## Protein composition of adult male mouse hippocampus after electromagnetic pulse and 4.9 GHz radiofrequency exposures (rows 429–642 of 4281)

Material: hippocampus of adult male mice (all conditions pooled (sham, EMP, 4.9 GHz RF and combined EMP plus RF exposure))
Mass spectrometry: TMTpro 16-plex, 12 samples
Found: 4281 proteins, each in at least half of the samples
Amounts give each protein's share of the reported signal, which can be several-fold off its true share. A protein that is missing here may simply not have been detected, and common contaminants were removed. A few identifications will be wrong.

gene	protein_name	abundance (%)
Hadhb	Trifunctional enzyme subunit beta, mitochondrial	0.052
Pi4ka	Phosphatidylinositol 4-kinase alpha	0.052
Rab14	Ras-related protein Rab-14	0.051
Rab15	Ras-related protein Rab-15	0.051
Aldh7a1	Alpha-aminoadipic semialdehyde dehydrogenase	0.051
Myef2	Myelin expression factor 2	0.051
Ncs1	Neuronal calcium sensor 1	0.051
Prkar2b	cAMP-dependent protein kinase type II-beta regulatory subunit	0.051
Trio	Triple functional domain protein	0.05
Nt5dc3	5'-nucleotidase domain-containing protein 3	0.05
Pals2	Protein PALS2	0.05
Synpo	Synaptopodin	0.05
Nbea	Neurobeachin	0.05
Tpp2	Tripeptidyl-peptidase 2	0.049
Tf	Serotransferrin	0.049
Crym	Ketimine reductase mu-crystallin	0.049
Pabpc1	Polyadenylate-binding protein 1	0.049
Akap5	A-kinase anchor protein 5	0.049
Hnrnpl	Heterogeneous nuclear ribonucleoprotein L	0.049
Sgip1	SH3-containing GRB2-like protein 3-interacting protein 1	0.049
Eif5a	Eukaryotic translation initiation factor 5A-1	0.048
Cap2	Adenylyl cyclase-associated protein 2	0.048
Nherf1	Na(+)/H(+) exchange regulatory cofactor NHE-RF1	0.048
Rps2	Small ribosomal subunit protein uS5	0.048
Ank3	Ankyrin-3	0.048
Psmc2	26S proteasome regulatory subunit 7	0.048
Slc1a3	Excitatory amino acid transporter 1	0.048
Snap91	Clathrin coat assembly protein AP180	0.048
Rpn1	Dolichyl-diphosphooligosaccharide--protein glycosyltransferase subunit 1	0.048
Pacs1	Phosphofurin acidic cluster sorting protein 1	0.048
Lrp1	Prolow-density lipoprotein receptor-related protein 1	0.048
Gak	Cyclin-G-associated kinase	0.047
Actr3b	Actin-related protein 3B	0.047
Ahcyl2	Putative adenosylhomocysteinase 3	0.047
Ahsa1	Activator of 90 kDa heat shock protein ATPase homolog 1	0.047
Septin9	Septin-9	0.047
Syne1	Nesprin-1	0.047
Cntnap1	Contactin-associated protein 1	0.047
Qdpr	Dihydropteridine reductase	0.047
Atp1b2	Sodium/potassium-transporting ATPase subunit beta-2	0.047
Gstp2	Glutathione S-transferase P 2	0.047
Dhx9	ATP-dependent RNA helicase A	0.047
Cox5b	Cytochrome c oxidase subunit 5B, mitochondrial	0.047
Prkcsh	Glucosidase 2 subunit beta	0.047
Psmd13	26S proteasome non-ATPase regulatory subunit 13	0.046
Hnrnph1	Heterogeneous nuclear ribonucleoprotein H	0.046
Hadha	Trifunctional enzyme subunit alpha, mitochondrial	0.046
Suclg1	Succinate--CoA ligase [ADP/GDP-forming] subunit alpha, mitochondrial	0.046
Ugp2	UTP--glucose-1-phosphate uridylyltransferase	0.046
Gmps	GMP synthase [glutamine-hydrolyzing]	0.046
Copa	Coatomer subunit alpha	0.046
Coro1c	Coronin-1C	0.046
Psma1	Proteasome subunit alpha type-1	0.046
Uqcr10	Cytochrome b-c1 complex subunit 9	0.046
Ddx1	ATP-dependent RNA helicase DDX1	0.046
Kpnb1	Importin subunit beta-1	0.046
Mpp2	MAGUK p55 subfamily member 2	0.046
Tppp3	Tubulin polymerization-promoting protein family member 3	0.046
Sirt2	NAD-dependent protein deacetylase sirtuin-2	0.045
Cox7a2	Cytochrome c oxidase subunit 7A2, mitochondrial	0.045
Echs1	Enoyl-CoA hydratase, mitochondrial	0.045
Nutf2	Nuclear transport factor 2	0.045
Septin6	Septin-6	0.045
Rab6a	Ras-related protein Rab-6A	0.045
Rgs7	Regulator of G-protein signaling 7	0.045
Lgi1	Leucine-rich glioma-inactivated protein 1	0.045
Prmt1	Protein arginine N-methyltransferase 1	0.044
Pcmt1	Protein-L-isoaspartate(D-aspartate) O-methyltransferase	0.044
Phgdh	D-3-phosphoglycerate dehydrogenase	0.044
Ube2k	Ubiquitin-conjugating enzyme E2 K	0.044
Nos1	Nitric oxide synthase 1	0.044
Ogt	UDP-N-acetylglucosamine--peptide N-acetylglucosaminyltransferase 110 kDa subunit	0.044
Pygm	Glycogen phosphorylase, muscle form	0.044
Pls3	Plastin-3	0.044
Caskin1	Caskin-1	0.044
Phf24	PHD finger protein 24	0.044
Psmc1	26S proteasome regulatory subunit 4	0.044
Shank2	SH3 and multiple ankyrin repeat domains protein 2	0.043
Pgm2l1	Glucose 1,6-bisphosphate synthase	0.043
Efhd2	EF-hand domain-containing protein D2	0.043
Nrcam	Neuronal cell adhesion molecule	0.043
Igsf8	Immunoglobulin superfamily member 8	0.043
Arpc1a	Actin-related protein 2/3 complex subunit 1A	0.043
Ppp2r2a	Serine/threonine-protein phosphatase 2A 55 kDa regulatory subunit B alpha isoform	0.043
Cox5a	Cytochrome c oxidase subunit 5A, mitochondrial	0.043
Trim2	Tripartite motif-containing protein 2	0.043
Ndufa4	Cytochrome c oxidase subunit NDUFA4	0.043
Cct4	T-complex protein 1 subunit delta	0.043
Ak3	GTP:AMP phosphotransferase AK3, mitochondrial	0.043
Ube2n	Ubiquitin-conjugating enzyme E2 N	0.043
Psma6	Proteasome subunit alpha type-6	0.042
Ivd	Isovaleryl-CoA dehydrogenase, mitochondrial	0.042
Prxl2a	Peroxiredoxin-like 2A	0.042
Dynll2	Dynein light chain 2, cytoplasmic	0.042
Gsta4	Glutathione S-transferase A4	0.042
Atp6v1d	V-type proton ATPase subunit D	0.042
Psip1	PC4 and SFRS1-interacting protein	0.042
Psmd1	26S proteasome non-ATPase regulatory subunit 1	0.042
Tubb5	Tubulin beta-5 chain	0.042
Arpc4	Actin-related protein 2/3 complex subunit 4	0.042
Erlin2	Erlin-2	0.042
Gpr158	Metabotropic glycine receptor	0.042
Elob	Elongin-B	0.041
Atp5me	ATP synthase F(0) complex subunit e, mitochondrial	0.041
Csnk2b	Casein kinase II subunit beta	0.041
Ak1	Adenylate kinase isoenzyme 1	0.041
Nlgn3	Neuroligin-3	0.041
Pccb	Propionyl-CoA carboxylase beta chain, mitochondrial	0.041
Eef1g	Elongation factor 1-gamma	0.041
Hnrnpa1	Heterogeneous nuclear ribonucleoprotein A1	0.041
Srsf1	Serine/arginine-rich splicing factor 1	0.041
Vamp2	Vesicle-associated membrane protein 2	0.041
Kif2a	Kinesin-like protein KIF2A	0.041
Tars1	Threonine--tRNA ligase 1, cytoplasmic	0.041
Agap2	Arf-GAP with GTPase, ANK repeat and PH domain-containing protein 2	0.041
Lrrc7	Leucine-rich repeat-containing protein 7	0.041
Hyou1	Hypoxia up-regulated protein 1	0.041
Sv2a	Synaptic vesicle glycoprotein 2A	0.041
Chchd3	MICOS complex subunit Mic19	0.04
Pgrmc1	Membrane-associated progesterone receptor component 1	0.04
Glod4	Glyoxalase domain-containing protein 4	0.04
Slc25a11	Mitochondrial 2-oxoglutarate/malate carrier protein	0.04
Ubqln2	Ubiquilin-2	0.04
Hnrnpc	Heterogeneous nuclear ribonucleoproteins C1/C2	0.04
Ahcyl1	S-adenosylhomocysteine hydrolase-like protein 1	0.04
Fabp3	Fatty acid-binding protein, heart	0.04
Tln1	Talin-1	0.04
Rtcb	RNA-splicing ligase RtcB homolog	0.04
Ctnnb1	Catenin beta-1	0.04
Dmtn	Dematin	0.04
Usp14	Ubiquitin carboxyl-terminal hydrolase 14	0.04
Nptx1	Neuronal pentraxin-1	0.04
Ndufa10	NADH dehydrogenase [ubiquinone] 1 alpha subcomplex subunit 10, mitochondrial	0.04
Syncrip	Heterogeneous nuclear ribonucleoprotein Q	0.04
Matr3	Matrin-3	0.039
Itpr1	Inositol 1,4,5-trisphosphate-gated calcium channel ITPR1	0.039
Iqgap2	Ras GTPase-activating-like protein IQGAP2	0.039
Nono	Non-POU domain-containing octamer-binding protein	0.039
Ehd1	EH domain-containing protein 1	0.039
Bdh1	D-beta-hydroxybutyrate dehydrogenase, mitochondrial	0.039
Gad1	Glutamate decarboxylase 1	0.039
Auh	Methylglutaconyl-CoA hydratase, mitochondrial	0.039
Csde1	Cold shock domain-containing protein E1	0.039
Ola1	Obg-like ATPase 1	0.039
Psmc5	26S proteasome regulatory subunit 8	0.039
Ndrg3	Protein NDRG3	0.039
Rpl10a	Large ribosomal subunit protein uL1	0.039
Ptpn11	Tyrosine-protein phosphatase non-receptor type 11	0.039
Sdhb	Succinate dehydrogenase [ubiquinone] iron-sulfur subunit, mitochondrial	0.039
Acsbg1	Long-chain-fatty-acid--CoA ligase ACSBG1	0.039
Pa2g4	Proliferation-associated protein 2G4	0.039
Fkbp4	Peptidyl-prolyl cis-trans isomerase FKBP4	0.038
Csnk2a1	Casein kinase II subunit alpha	0.038
Kif21a	Kinesin-like protein KIF21A	0.038
Syp	Synaptophysin	0.038
Purb	Transcriptional regulator protein Pur-beta	0.038
Ntm	Neurotrimin	0.038
Hpcal4	Hippocalcin-like protein 4	0.038
Astn1	Astrotactin-1	0.038
L1cam	Neural cell adhesion molecule L1	0.038
Sepsecs	O-phosphoseryl-tRNA(Sec) selenium transferase	0.038
Dlgap1	Disks large-associated protein 1	0.038
Lonp1	Lon protease homolog, mitochondrial	0.038
Dst	Dystonin	0.038
Ppp5c	Serine/threonine-protein phosphatase 5	0.038
Pak1	Serine/threonine-protein kinase PAK 1	0.038
Tpm4	Tropomyosin alpha-4 chain	0.037
Clip1	CAP-Gly domain-containing linker protein 1	0.037
Lrrc47	Leucine-rich repeat-containing protein 47	0.037
Rnpep	Aminopeptidase B	0.037
Ppa1	Inorganic pyrophosphatase	0.037
Ap1b1	AP-1 complex subunit beta-1	0.037
Cacng8	Voltage-dependent calcium channel gamma-8 subunit	0.037
Map7d2	MAP7 domain-containing protein 2	0.037
Rbmxl1	RNA binding motif protein, X-linked-like-1	0.037
Cox6b1	Cytochrome c oxidase subunit 6B1	0.037
Msn	Moesin	0.037
Ppp1r9b	Neurabin-2	0.037
Akr1a1	Aldo-keto reductase family 1 member A1	0.037
Dlg3	Disks large homolog 3	0.037
Brk1	Protein BRICK1	0.037
Kif1a	Kinesin-like protein KIF1A	0.037
Ppib	Peptidyl-prolyl cis-trans isomerase B	0.036
Ndufa13	NADH dehydrogenase [ubiquinone] 1 alpha subcomplex subunit 13	0.036
Xpo1	Exportin-1	0.036
Letm1	Mitochondrial proton/calcium exchanger protein	0.036
Cul5	Cullin-5	0.036
Eif4g3	Eukaryotic translation initiation factor 4 gamma 3	0.036
Huwe1	E3 ubiquitin-protein ligase HUWE1	0.036
Bcan	Brevican core protein	0.036
Sipa1l1	Signal-induced proliferation-associated 1-like protein 1	0.036
Sae1	SUMO-activating enzyme subunit 1	0.036
Actr1a	Alpha-centractin	0.036
Ndufb10	NADH dehydrogenase [ubiquinone] 1 beta subcomplex subunit 10	0.036
Psmd2	26S proteasome non-ATPase regulatory subunit 2	0.036
Ppfia2	Liprin-alpha-2	0.036
Phyhip	Phytanoyl-CoA hydroxylase-interacting protein	0.036
Nnt	NAD(P) transhydrogenase, mitochondrial	0.036
Ndufa5	NADH dehydrogenase [ubiquinone] 1 alpha subcomplex subunit 5	0.036
Slc8a2	Sodium/calcium exchanger 2	0.035
Itpka	Inositol-trisphosphate 3-kinase A	0.035
Gng2	Guanine nucleotide-binding protein G(I)/G(S)/G(O) subunit gamma-2	0.035
Dpp10	Inactive dipeptidyl peptidase 10	0.035
Cox7c	Cytochrome c oxidase subunit 7C, mitochondrial	0.035
Ndufa7	NADH dehydrogenase [ubiquinone] 1 alpha subcomplex subunit 7	0.035
Myl12b	Myosin regulatory light chain 12B	0.035
Necap1	Adaptin ear-binding coat-associated protein 1	0.035
Dynll1	Dynein light chain 1, cytoplasmic	0.035
Arfgap1	ADP-ribosylation factor GTPase-activating protein 1	0.035
Etfa	Electron transfer flavoprotein subunit alpha, mitochondrial	0.035
Itsn1	Intersectin-1	0.035
Ndufb7	NADH dehydrogenase [ubiquinone] 1 beta subcomplex subunit 7	0.035
Atp6v1g2	V-type proton ATPase subunit G 2	0.035
Bsg	Basigin	0.035